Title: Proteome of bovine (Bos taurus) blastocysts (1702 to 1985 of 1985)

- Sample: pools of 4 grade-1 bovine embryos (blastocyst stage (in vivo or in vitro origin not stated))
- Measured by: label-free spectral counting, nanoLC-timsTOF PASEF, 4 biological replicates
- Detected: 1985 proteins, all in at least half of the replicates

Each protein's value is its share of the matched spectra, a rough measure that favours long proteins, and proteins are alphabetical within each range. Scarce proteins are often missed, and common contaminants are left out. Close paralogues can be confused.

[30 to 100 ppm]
gene	accession	protein
A0A3Q1LRW4	A0A3Q1LRW4	Uncharacterized protein
A0A3Q1N424	A0A3Q1N424	Uncharacterized protein
ABCB7	A0A3Q1MUB7	ATP binding cassette subfamily B member 7
ACOT8	A0A3Q1N6L4	Acyl-CoA thioesterase 8
ACTR10	Q3ZBD2	Actin-related protein 10
ACTR1B	A4IFE3	Beta-centractin
AGFG1	Q2TA45	Arf-GAP domain and FG repeat-containing protein 1
AMACR	F1MCN8	Alpha-methylacyl-CoA racemase
AP1B1	A0A3Q1M481	AP complex subunit beta
ARFGAP3	Q17R07	ADP-ribosylation factor GTPase-activating protein 3
ARHGAP17	A0A3Q1LLI7	Rho GTPase activating protein 17
ARL1	Q2YDM1	ADP-ribosylation factor-like protein 1
ARMC1	Q3ZBE1	Armadillo repeat-containing protein 1
ARPC5	G3MXC8	Actin-related protein 2/3 complex subunit 5
ATL2	A0A3Q1LP31	Atlastin GTPase 2
ATOX1	Q3T0E0	Copper transport protein ATOX1
ATP6V1F	Q28029	V-type proton ATPase subunit F
BAZ2A	F1N6I8	Bromodomain adjacent to zinc finger domain 2A
BIRC6	E1BE13	Baculoviral IAP repeat containing 6
BLVRA	A5D7K0	Biliverdin reductase A
BRI3BP	A5PJF5	BRI3 binding protein
CAND2	E1BNE2	TIP120 domain-containing protein
CASK	A0A3Q1LPV4	Calcium/calmodulin dependent serine protein kinase
CCDC6	F1N091	Coiled-coil domain containing 6
CDIPT	Q3T103	CDP-diacylglycerol--inositol 3-phosphatidyltransferase
CDK9	Q5EAB2	Cyclin-dependent kinase 9
CENPV	G3N1U1	CENP-V/GFA domain-containing protein
CERS2	Q3ZBF8	Ceramide synthase 2
CHD2	G3MXX3	DNA helicase
CKAP2	A0A3Q1M6K8	Cytoskeleton-associated protein 2
CLPB	Q5E9N5	Mitochondrial disaggregase
CNOT3	E1BCS1	CCR4-NOT transcription complex subunit 3
CNPY2	Q1LZ72	Canopy 2 homolog (Zebrafish)
CNPY4	Q3SWX1	Protein canopy homolog 4
COLGALT1	A5PK45	Procollagen galactosyltransferase 1
CORO6	A0A3Q1LG34	Coronin
CPOX	E1BKY9	Coproporphyrinogen oxidase
CREB1/ATF1	P27925	Cyclic AMP-responsive element-binding protein 1
CSN1S2	P02663	Alpha-S2-casein
CTH	Q58DW2	Cystathionine gamma-lyase
CUL1	F1MYD0	Cullin 1
CUL4A	A0A3Q1MNL1	Cullin 4A
DCAF1	E1BDV4	DDB1 and CUL4 associated factor 1
DDAH1	P56965	N(G),N(G)-dimethylarginine dimethylaminohydrolase 1
DDX19A	Q3ZBV2	ATP-dependent RNA helicase DDX19A
DDX56	Q3SZ40	Probable ATP-dependent RNA helicase DDX56
DENND10	E1BF38	DENN domain containing 10
DIABLO	Q2NL36	Diablo homolog, mitochondrial
DNAJC10	F1N151	DnaJ homolog subfamily C member 10
DNPEP	Q2HJH1	Aspartyl aminopeptidase
DPM3	Q3ZC71	Dolichol-phosphate mannosyltransferase subunit 3
EMG1	F1N532	EMG1 N1-specific pseudouridine methyltransferase
ESYT2	A0A3Q1M4B7	Extended synaptotagmin 2
F1MDX5	F1MDX5	60S ribosomal protein L12
F3	P30931	Tissue factor
F6RJ01	F6RJ01	Trans-golgi network protein 2
FABP5	P55052	Fatty acid-binding protein 5
FAM162A	Q2NKR7	Protein FAM162A
FAM3C	A5PKI3	Protein FAM3C
FAM98A	F1N0S9	Family with sequence similarity 98 member A
FDX1	P00257	Adrenodoxin, mitochondrial
FDXR	P08165	NADPH:adrenodoxin oxidoreductase, mitochondrial
FMNL1	A0A3Q1M6W5	Formin like 1
FXN	Q05B87	Frataxin, mitochondrial
FXR1	Q2TBT7	RNA-binding protein FXR1
FXR2	A0A3Q1MDB8	FMR1 autosomal homolog 2
GATD3A	A0A3Q1MDT8	Glutamine amidotransferase class 1 domain containing 3
GCDH	Q2KHZ9	Glutaryl-CoA dehydrogenase, mitochondrial
GJA1	P18246	Gap junction alpha-1 protein
GLG1	A0A3Q1LL67	Golgi apparatus protein 1
GLYR1	A4FUF0	Cytokine-like nuclear factor N-PAC
GNAI1	P63097	Guanine nucleotide-binding protein G(i) subunit alpha-1
GOLGA5	A5D7A5	Golgin subfamily A member 5
GPAT3	E1BGF8	Glycerol-3-phosphate acyltransferase 3
GPS1	A0A3Q1ME43	G protein pathway suppressor 1
GRIPAP1	A0A3Q1N3E6	GRIP1 associated protein 1
GSTM1	Q9N0V4	Glutathione S-transferase Mu 1
H1-0	Q0IIJ2	Histone H1.0
H3-3A	P68432	Histone H3.1
HACD3	A7YY55	Very-long-chain (3R)-3-hydroxyacyl-CoA dehydratase 3
HIP1R	F1MUI0	Huntingtin interacting protein 1 related
HIST2H3D	P68432	Histone H3.1
HMGCL	Q29448	Hydroxymethylglutaryl-CoA lyase, mitochondrial
HPCAL1	P29105	Hippocalcin-like protein 1
HSDL2	A4FUZ6	Hydroxysteroid dehydrogenase-like protein 2
HSPA14	Q2YDD0	Heat shock 70 kDa protein 14
HTRA2	A0JNK3	Serine protease HTRA2, mitochondrial
HUWE1	E1BNY9	HECT-type E3 ubiquitin transferase
IBA57	E1BC94	Iron-sulfur cluster assembly factor IBA57
IPO7	E1BGE5	Importin 7
KRT7	Q29S21	Keratin, type II cytoskeletal 7
LAMTOR3	Q17QQ1	Ragulator complex protein LAMTOR3
LARP4	F1MHD9	La ribonucleoprotein 4
LEO1	A0A3Q1LW99	RNA polymerase-associated protein LEO1
LGALS9	Q3MHZ8	Galectin-9
LIN7C	Q0P5F3	Protein lin-7 homolog C
LOC100295712	F6RP72	Tubulin alpha chain
LPIN2	A0A3Q1LV95	Phosphatidate phosphatase
LSM14B	E1BEY9	Uncharacterized protein
LSM3	Q32PE9	U6 snRNA-associated Sm-like protein LSm3
MACROH2A1	Q2HJ65	Core histone macro-H2A
MAK16	Q1RML7	Protein MAK16 homolog
MAP1S	A6QQ70	Microtubule-associated protein 1S
MCCC2	A0A3Q1LW25	Methylcrotonoyl-CoA carboxylase 2
MEAF6	Q58CU0	Chromatin modification-related protein MEAF6
MECR	Q7YS70	Enoyl-[acyl-carrier-protein] reductase, mitochondrial
METAP2	Q3ZC89	Methionine aminopeptidase 2
MFN2	D7GLD0	Mitofusin 2
MICU2	A0A3Q1LR44	Mitochondrial calcium uptake 2
MIOS	E1B899	Meiosis regulator for oocyte development
MRPS17	P82916	Small ribosomal subunit protein uS17m
MYCBP	Q2TBP7	c-Myc-binding protein
MYEF2	A0A3Q1LY89	Myelin expression factor 2
MYZAP	F1N2J6	Myocardial zonula adherens protein
NAPG	P81127	Gamma-soluble NSF attachment protein
NCAPD2	F1N3G4	Condensin complex subunit 1
NDUFAF3	Q2HJI2	NADH dehydrogenase [ubiquinone] 1 alpha subcomplex assembly factor 3
NDUFAF6	A7YVD7	NADH dehydrogenase (ubiquinone) complex I, assembly factor 6
NDUFB11	Q8HXG5	NADH dehydrogenase [ubiquinone] 1 beta subcomplex subunit 11, mitochondrial
NELFA	A6QQS5	Negative elongation factor complex member A
NELFB	G5E5S2	Negative elongation factor complex member B
NELFCD	F1MW69	Negative elongation factor complex member C/D
NGLY1	E1BKB2	N-glycanase 1
NOP14	A5PKD1	NOP14 nucleolar protein
NOP16	Q5E996	Nucleolar protein 16
NOTCH2	A0A3Q1MTU2	Uncharacterized protein
NUBPL	E1BE32	Nucleotide binding protein like
NUP50	F1MZD9	Nucleoporin 50
NUP58	A5D7B3	NUPL1 protein
NUP85	Q3ZC98	Nuclear pore complex protein Nup85
NUTF2	Q32KP9	Nuclear transport factor 2
OCLN	A2VE81	Occludin
ORM1	Q3SZR3	Alpha-1-acid glycoprotein
OSBPL3	F1MLJ5	Oxysterol-binding protein
OSBPL9	Q0P5N3	Oxysterol-binding protein
OTUB1	Q3T0Y1	Ubiquitin thioesterase
OTUD6B	F1N0N7	Ubiquitinyl hydrolase 1
OXCT1	A0A3Q1LIX4	Succinyl-CoA:3-ketoacid-coenzyme A transferase
PCCA	A0A3Q1N969	Propanoyl-CoA:carbon dioxide ligase subunit alpha
PCK2	F1MDS3	Phosphoenolpyruvate carboxykinase (GTP)
PDCD10	Q0VCQ6	Programmed cell death 10
PES1	E1BM72	Pescadillo homolog
PIP4K2C	Q0P5F7	Phosphatidylinositol 5-phosphate 4-kinase type-2 gamma
PLB1	A0A3Q1LP79	Phospholipase B1
POLR1A	E1BIX2	DNA-directed RNA polymerase subunit
POLR1E	Q3SZ29	Polymerase (RNA) I polypeptide E, 53kDa
PPIL1	Q5E992	Peptidyl-prolyl cis-trans isomerase-like 1
PPP1CB	Q3SWW9	Serine/threonine-protein phosphatase PP1-beta catalytic subunit
PPP2R2A	F1MG56	Serine/threonine-protein phosphatase 2A 55 kDa regulatory subunit B
PRPF4	Q3MHE2	U4/U6 small nuclear ribonucleoprotein Prp4
PRRC1	E1BLF0	Proline rich coiled-coil 1
PTCD1	A0A3Q1MQ62	Uncharacterized protein
PTCD3	Q2KI62	Small ribosomal subunit protein mS39
PTGES2	Q66LN0	Prostaglandin E synthase 2
PUM3	A2VDN9	KIAA0020 protein
PYM1	A6QPH1	Partner of Y14 and mago
RAB25	Q58DW6	Ras-related protein Rab-25
RAB4A	Q2TBH7	Ras-related protein Rab-4A
RAB7B	Q08DE8	Ras-related protein Rab-7b
RAD23B	Q29RK4	UV excision repair protein RAD23 homolog B
RBM17	A7MB77	RBM17 protein
RBM34	F6QT33	Uncharacterized protein
RBM47	F6RYN2	RNA-binding motif protein 47
RHOA	P61585	Transforming protein RhoA
RMND1	F1MS81	Required for meiotic nuclear division 1 homolog
RNH1	Q3SZN8	Ribonuclease inhibitor
RPS27L	Q3T0B7	Small ribosomal subunit protein eS27-like
SAMHD1	Q0VCA5	Deoxynucleoside triphosphate triphosphohydrolase SAMHD1
SCYL1	F1MVK2	N-terminal kinase-like protein
SDF2L1	Q3T083	Stromal cell-derived factor 2-like protein 1
SEC23B	Q3SZN2	Protein transport protein Sec23B
SEC61G	Q3T104	Protein transport protein Sec61 subunit gamma
SERPINA3-2/SERPINA3-1	A2I7M9	Serpin A3-2
SERPINB6	O02739	Serpin B6
SERPINH1	Q2KJH6	Serpin H1
SGTA	Q32LM2	Small glutamine-rich tetratricopeptide repeat-containing protein alpha
SH3BP4	E1BB46	SH3 domain binding protein 4
SH3GLB1	Q32LM0	Endophilin-B1
SHTN1	A0A3Q1MCX8	Shootin-1
SIL1	Q32KV6	Nucleotide exchange factor SIL1
SLC25A31	Q2YDD9	ADP/ATP translocase 4
SLC25A4	P02722	ADP/ATP translocase 1
SLC27A1	Q3ZKN0	Long-chain fatty acid transport protein 1
SLC30A9	F1MDV2	Solute carrier family 30 member 9
SNX2	F1MZN7	Sorting nexin-2
SNX4	A1A4L0	Sorting nexin-4
SPAG9	A0A3Q1NAH5	Sperm associated antigen 9
SPCS1	Q3T134	Signal peptidase complex subunit 1
SPCS3	Q3SZU5	Signal peptidase complex subunit 3
SPECC1L	E1BJ04	Cytospin-A
SQSTM1	A0A3Q1LVE4	Sequestosome 1
SRRM2	A0A3Q1M0D6	Serine/arginine repetitive matrix 2
STK26	A0A3Q1N3K3	Serine/threonine kinase 26
STRBP	Q08E27	Spermatid perinuclear RNA-binding protein
STT3B	A5D7G6	Dolichyl-diphosphooligosaccharide--protein glycotransferase
STXBP1	P61763	Syntaxin-binding protein 1
SUZ12	A0A3Q1M792	SUZ12 polycomb repressive complex 2 subunit
TAX1BP1	Q2KJE0	Tax1-binding protein 1 homolog
TBC1D10A	F1MB46	TBC1 domain family member 10A
TBL3	Q2KJJ5	Transducin beta-like protein 3
TECR	Q3ZCD7	Very-long-chain enoyl-CoA reductase
TGM2	P51176	Protein-glutamine gamma-glutamyltransferase 2
TIMM17B	Q2HJE9	Mitochondrial import inner membrane translocase subunit Tim17-B
TMA16	Q3T071	Translation machinery-associated protein 16
TMEM126A	Q32L86	Transmembrane protein 126A
TMEM214	A4FV45	Transmembrane protein 214
TMEM87A	A4FV22	TMEM87A protein
TMX3	A6QL97	TMX3 protein
TOM1L1	A0A3Q1M456	Target of myb1 like 1 membrane trafficking protein
TOMM34	E1BGD1	Translocase of outer mitochondrial membrane 34
TPPP3	Q3ZCC8	Tubulin polymerization-promoting protein family member 3
TRAPPC12	A0A3Q1MK52	Trafficking protein particle complex 12
TRIP10	A2VDU0	Thyroid hormone receptor interactor 10
TTLL12	Q08E58	Tubulin tyrosine ligase like 12
UBAP2	E1BA82	Ubiquitin associated protein 2
UBE2D2	Q1RMX2	Ubiquitin-conjugating enzyme E2 D2
UFM1	Q2KJG2	Ubiquitin-fold modifier 1
UQCC2	Q3SZ13	Ubiquinol-cytochrome c reductase complex assembly factor 2
UQCRQ	P13271	Cytochrome b-c1 complex subunit 8
USP7	F1N556	Ubiquitin carboxyl-terminal hydrolase 7
UTP3	F1MSF6	UTP3, small subunit processome component
UTP4	E1BC40	UTP4 small subunit processome component
VAMP7	Q17QI5	Vesicle-associated membrane protein 7
VCPIP1	E1BCH9	Ubiquitinyl hydrolase 1
VPS29	Q3T0M0	Vacuolar protein sorting-associated protein 29
VPS33B	Q2HJ18	Vacuolar protein sorting-associated protein 33B
WASHC3	Q05B58	WASH complex subunit 3
WBP11	E1BNM6	Uncharacterized protein
WDR36	A0A3Q1M2E0	WD_REPEATS_REGION domain-containing protein
XRN2	F1MKX7	5'-3' exoribonuclease
YARS2	A5D7G0	Tyrosine--tRNA ligase
ZAN	E1BNL3	Zonadhesin
ZNRD2	A0A3Q1MUH5	Zinc ribbon domain containing 2

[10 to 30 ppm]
gene	protein id	protein name
AARS2	F1MKA6	Alanine--tRNA ligase
AKAP13	A0A3Q1LUW4	A-kinase anchoring protein 13
ATP8A1	Q29449	Probable phospholipid-transporting ATPase IA
BCAM	Q9MZ08	Basal cell adhesion molecule
BLMH	E1BL29	Bleomycin hydrolase
BYSL	Q5E9N0	Bystin
CDH3	E1BGT1	Cadherin-3
COPS7B	Q2KI56	COP9 signalosome complex subunit 7b
CYP51A1	Q4PJW3	Lanosterol 14-alpha demethylase
DDB1	A1A4K3	DNA damage-binding protein 1
ECH1	A0A3Q1LS67	Enoyl-CoA hydratase 1
EIF1B	Q32LJ9	Eukaryotic translation initiation factor 1B
ESF1	E1BKI4	ESF1 nucleolar pre-rRNA processing protein homolog
FARP1	F1MFC6	FERM, ARH/RhoGEF and pleckstrin domain protein 1
FBXW11	A0A3Q1M118	F-box and WD repeat domain containing 11
FUBP3	A6QP83	FUBP3 protein
GDF3	F1MH37	TGF_BETA_2 domain-containing protein
GLA	E1B725	Alpha-galactosidase
GLS	F1MM79	Glutaminase
GM2A	E1BI28	GM2 ganglioside activator
GSTA1	Q28035	Glutathione S-transferase A1
HARS1	Q2KI84	Histidine--tRNA ligase, cytoplasmic
HAT1	Q0P580	Histone acetyltransferase type B catalytic subunit
HTRA1	F1N152	Serine protease HTRA1
IGF2BP2	E1BFI4	Insulin like growth factor 2 mRNA binding protein 2
ISCA1	Q3SZG8	Iron-sulfur cluster assembly 1 homolog, mitochondrial
ISOC2	Q32KX0	Isochorismatase domain-containing protein 2
KCMF1	Q1LZE1	E3 ubiquitin-protein ligase KCMF1
LOC286871	P46201	Uterine milk protein
MPP1	Q17QN6	55 kDa erythrocyte membrane protein
MRPL15	Q0VC21	Large ribosomal subunit protein uL15m
NBAS	A0A3Q1MF39	NBAS subunit of NRZ tethering complex
NOC3L	A0A3Q1NA56	Nucleolar complex protein 3 homolog
PBXIP1	A6QLY7	Pre-B-cell leukemia transcription factor-interacting protein 1
PIGS	Q3SZL5	GPI-anchor transamidase component PIGS
PKP1	Q28161	Plakophilin-1
PLOD3	F1MET0	Procollagen-lysine 5-dioxygenase
PMPCB	Q3SZ71	Mitochondrial-processing peptidase subunit beta
POF1B	A0A3Q1M9P6	POF1B actin binding protein
PON2	Q58DS7	Serum paraoxonase/arylesterase 2
PPP1R21	A0A3Q1LG54	Coiled-coil domain-containing protein 128
PROM2	E1BM92	Prominin 2
PRPF31	E1BM48	Pre-mRNA-processing factor 31
SERINC1	Q3MHV9	Serine incorporator 1
SH3BP1	E1BL56	SH3 domain binding protein 1
SLC29A1	F6PZI3	Solute carrier family 29 member 1
SPG21	Q8MJJ1	Maspardin
SPP2	Q27967	Secreted phosphoprotein 24
SPTBN1	F1MYC9	Spectrin beta chain
SRM	E1BM12	Spermidine synthase
TARS2	F1MX06	Threonyl-tRNA synthetase